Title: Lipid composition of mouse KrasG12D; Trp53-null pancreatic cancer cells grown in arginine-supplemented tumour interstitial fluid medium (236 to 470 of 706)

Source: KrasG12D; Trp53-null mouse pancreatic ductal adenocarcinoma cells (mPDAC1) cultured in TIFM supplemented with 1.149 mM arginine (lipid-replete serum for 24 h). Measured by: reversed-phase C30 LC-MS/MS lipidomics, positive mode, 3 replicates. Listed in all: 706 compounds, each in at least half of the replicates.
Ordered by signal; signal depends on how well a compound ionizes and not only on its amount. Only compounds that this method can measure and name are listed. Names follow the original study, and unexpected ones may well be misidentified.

236. PE P-16:0_16:1
237. TG 16:1_17:1_18:1
238. TG 16:0_16:1_21:0
239. SM 18:1;O2/24:2
240. PE P-14:0/22:4
241. SM 18:2;O2/24:1
242. TG 18:1_22:3_22:4
243. PE P-18:1/20:4
244. PC 35:4
245. TG O-18:0_16:1_18:1
246. PE O-38:8
247. TG 12:1_22:5_23:0
248. PC 16:0_15:1
249. TG 54:1
250. TG 17:1_18:1_18:1
251. PE P-17:0_20:4
252. PC O-39:10
253. Cer 18:2;O2/22:0
254. PC 40:4
255. PC 42:7
256. TG O-18:0_14:0_22:5
257. PE 38:5
258. TG 20:6_22:0_22:4
259. SM 40:0;O2
260. LPC P-18:2
261. PE 32:0
262. CE 17:1
263. LPC P-16:1
264. PE 34:0
265. LPC P-18:1
266. PC P-15:2_22:6
267. SM 40:1;O2
268. Hex2Cer 18:1;O2/16:0
269. PE P-14:0/22:6
270. PE P-16:0_16:0
271. TG 16:1_20:0_20:0
272. PC O-20:4/18:0
273. SM 42:4;O2
274. LPC 29:0
275. SM 36:0;O2
276. PC O-34:2
277. PC 42:10
278. TG 15:0_16:0_16:1
279. PC P-13:1_22:6
280. PC 37:4
281. PE P-18:3/20:4
282. TG 16:0_17:0_20:4
283. SM 42:1;O2
284. PC 17:0
285. PE O-36:5
286. PC 15:1_20:4
287. PC 44:9
288. HexCer 18:1;O2/22:1
289. PC 42:1
290. TG 16:0_17:0_18:1
291. SM 37:1;O2
292. CE 20:2
293. TG 15:0_19:1_21:1
294. Cer 18:1;O2/15:0
295. PE P-18:1_16:1
296. PC 42:2
297. Cer 16:1;O2/24:1
298. PC O-12:1_22:6
299. TG 16:0_20:3_22:1
300. PC O-35:4
301. PE 33:1
302. PE P-17:0_22:5
303. PC 42:6
304. TG 14:0_15:0_18:0
305. HexCer 18:2;O2/24:0
306. PC O-18:4/20:3
307. TG 18:1_18:4_20:4
308. HexCer 18:2;O2/24:1
309. TG P-8:0_10:0_20:4
310. PC O-36:7
311. TG 16:0_16:0_17:0
312. PC 38:6
313. PE 38:7
314. SM 38:0;O2
315. TG O-12:0_22:1_22:6
316. TG O-32:0_22:6
317. CAR 16:0
318. LPC 29:1
319. Cer 18:0;O2/24:1
320. PE P-18:0_20:3
321. PC O-42:5
322. PC O-37:7
323. PE O-18:1_20:3
324. TG 18:1_20:0_20:2
325. TG 13:1_16:0_24:2
326. PC 40:8
327. TG 18:0_36:3
328. LPC 22:6
329. TG O-14:0_18:1_20:0
330. PC 44:11
331. Cer 18:1;O2/16:0
332. PE 39:6
333. PE P-20:3_20:4
334. PC O-33:0
335. PC 37:3
336. TG 18:0_18:2_20:0
337. TG 17:0_18:1_20:3
338. PE P-18:1_22:3
339. PE P-18:2/20:4
340. PC O-40:5
341. PE-Cer 18:2;O2/19:0
342. PC 37:6
343. TG 22:6_37:3
344. TG 20:1_36:2
345. SM 40:2;O2
346. PC O-38:7
347. TG 17:1_18:1_22:3
348. Cer 18:1;O2/23:1
349. PC 20:5_17:1
350. PE O-34:1
351. TG O-16:0_16:0_16:1
352. TG 17:1_18:1_20:1
353. PE 36:4
354. Cer 18:1;O2/17:0
355. LPE 19:1
356. LPC P-20:5
357. TG 14:1_18:1_22:6
358. PC 42:4
359. PC O-36:0
360. TG O-13:0_19:1_22:5
361. PE 37:2
362. PE 42:8
363. PC O-14:1_22:6
364. PC 39:2
365. PC P-37:9
366. SM 41:3;O2
367. TG O-16:0_18:1_22:4
368. TG 18:1_20:0_22:4
369. SM 18:1;O2/22:0
370. TG 14:0_16:0_22:5
371. PE P-18:0/16:0
372. PE 20:4_16:1
373. HexCer 18:2;O2/22:0
374. PE 23:4
375. PC O-37:8
376. PC O-41:11
377. PC 38:0
378. PE 42:7
379. TG O-29:4_7:0_16:1
380. TG 18:0_20:4_20:5
381. PE P-20:0_20:4
382. HexCer 20:0;O2/20:4
383. TG O-22:1_12:1_16:0
384. PE P-16:1/22:5
385. TG 12:0_18:0_19:0
386. TG 18:1_18:2_22:1
387. TG O-14:0_18:0_22:4
388. PC 40:0
389. TG 18:0_22:4_22:6
390. HexCer 18:2;O2/16:0
391. TG 12:0_22:4_24:0
392. PC O-34:3
393. TG 16:0_34:2
394. TG 12:0_16:0_21:1
395. PC O-38:1
396. TG 13:0_16:0_22:3
397. LPC 19:1
398. SM 43:4;O2
399. PC O-22:6/18:0
400. PE 20:5_16:0
401. PE 19:0_20:4
402. PC 15:1_22:6
403. CE 22:3
404. TG 18:1_20:1_22:4
405. Cholesterol
406. PC 39:9
407. HexCer 44:1;O2
408. PC O-36:1
409. PC 17:0_18:1
410. PC 34:0
411. TG 18:1_20:0_22:6
412. TG O-18:0_14:0_16:0
413. TG 17:0_18:1_18:1
414. PE P-20:1_22:5
415. LPC 18:0
416. SM 36:3;O2
417. LPC P-22:6
418. TG 12:0_12:0_20:0
419. TG 18:1_19:0_20:4
420. PE 38:4
421. PC O-42:6
422. TG 15:0_18:1_20:4
423. PE P-17:1_18:1
424. TG 18:1_20:4_24:1
425. PC O-35:1
426. TG O-4:0_14:0_20:3
427. SM 43:2;O2
428. PE P-16:1/22:6
429. TG 22:5_40:2
430. PC 41:7
431. PE P-17:0_18:1
432. PC P-18:4_18:1
433. LPC 30:1
434. PE 38:1
435. CE 24:4
436. PC O-37:6
437. PC 18:1_17:2
438. LPC 18:2
439. TG 18:0_18:1_19:0
440. SM 34:4;O2
441. TG P-6:0_12:0_18:1
442. SM 41:4;O3
443. TG 14:1_16:0_16:1
444. DG 18:1_18:1
445. LPC 17:0
446. TG 14:0_16:0_24:0
447. TG O-16:1_14:0_16:0
448. TG 66:11
449. TG P-14:2_18:1_22:0
450. PE P-20:3_22:6
451. TG O-16:0_22:5_22:6
452. CE 18:0
453. PC O-40:4
454. TG O-18:0_16:0_22:4
455. PE 39:7
456. PC 19:0_18:1
457. PC 44:10
458. PC O-34:5
459. TG 16:0_20:1_22:5
460. PC P-18:4/16:0
461. TG 22:6_42:4
462. PE 37:1
463. PC O-39:8
464. TG 18:2_22:6_24:1
465. TG O-32:1_22:6
466. CAR 14:0
467. TG O-16:0_16:0_20:4
468. PC 39:7
469. TG 16:1_18:1_26:1
470. PC 41:6